At1g50920 – Nucleolar GTP-binding protein 1, Arabidopsis thaliana

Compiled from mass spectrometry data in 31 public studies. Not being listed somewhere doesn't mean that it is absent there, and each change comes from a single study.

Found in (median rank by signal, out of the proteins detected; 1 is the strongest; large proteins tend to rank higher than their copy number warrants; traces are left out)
  mature pollen | no. 870 of 3700 (1 study)
  embryo | no. 950 of 1900 (1 study)
  whole plant | no. 1700 of 4900 (3 studies, 1700 to 4400)
  cell suspension culture | no. 1800 of 4800 (1 study)
  root | no. 2200 of 6200 (4 studies, 1400 to 2500)
  seedling | no. 2300 of 5100 (8 studies, middle half 1900 to 2900)
  cultured cells | no. 1900 of 3500 (3 studies, 1300 to 2500)
  shoot | no. 2300 of 5200 (2 studies, 1800 to 2800)
  seed | no. 4100 of 7800 (1 study)

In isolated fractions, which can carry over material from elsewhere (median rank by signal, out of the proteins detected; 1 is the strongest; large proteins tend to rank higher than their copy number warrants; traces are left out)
  cultured cells, clathrin-coated vesicles | no. 270 of 3400 (1 study)
  inflorescence, nuclei-enriched extract | no. 370 of 3200 (1 study)
  leaf nuclei, nuclear extract | no. 450 of 1600 (1 study)
  leaf, cell wall | no. 560 of 2300 (1 study)
  root, plasma membrane | no. 970 of 4800 (1 study)
  cell suspension culture, soluble fraction | no. 1100 of 6000 (1 study)

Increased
  phosphate vs phosphate-starved [Arabidopsis thaliana suspension cell cultures]: 7.5× (n=4)
  phosphite vs phosphate-starved [Arabidopsis thaliana suspension cell cultures]: 4.5× (n=4)
  phosphate vs phosphite [Arabidopsis thaliana suspension cell cultures]: 1.6× (n=4)
  imbibed (48 h) vs after-ripened seeds, monosomal fraction [seeds of Arabidopsis thaliana accession Col-0]: 25× (n=3)
  imbibed (48 h) vs freshly harvested seeds, polysomal fraction [seeds of Arabidopsis thaliana accession Col-0]: 6× (n=3)
  gun1-101 clpc1 double mutant (20 days) vs wild type (11 days) [seedlings of Arabidopsis thaliana Col-0]: quantified only in gun1 clpc1 double (n=3)
  lincomycin vs untreated, in Col-0 [6-day-old Arabidopsis thaliana Col-0 seedlings]: 2.1× (n=3)
  48 h phosphate resupply vs continued phosphate starvation [shoots of Arabidopsis thaliana seedlings]: 3.5× (n=4)
  proUBQ10::sfGFP-MfnG (OMY-producing) vs wild type [shoots of 14-day-old Arabidopsis thaliana seedlings grown on MS Gelzan plates]: 1.8× (n=3)

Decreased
  Cvi-0 vs Col-0, imbibed seeds, monosomal fraction [seeds of Arabidopsis thaliana accession Cvi-0 vs seeds of Arabidopsis thaliana accession Col-0]: 27× (n=3)
  Cvi-0 vs Col-0, imbibed seeds, polysomal fraction [seeds of Arabidopsis thaliana accession Cvi-0 vs seeds of Arabidopsis thaliana accession Col-0]: 8.2× (n=3)
  cycloheximide (24 h) vs no cycloheximide (24 h), wild type [15-day-old Arabidopsis thaliana Col-0 seedlings grown on MS agar with 1% sucrose]: 3.4× (n=5)
  light-grown vs dark-grown [Arabidopsis thaliana cell suspension cultures]: 2.4× (n=4)
  nitrogen starvation vs control with nitrogen, in atg5 knockout [Arabidopsis thaliana plants]: 1.5× (n=4)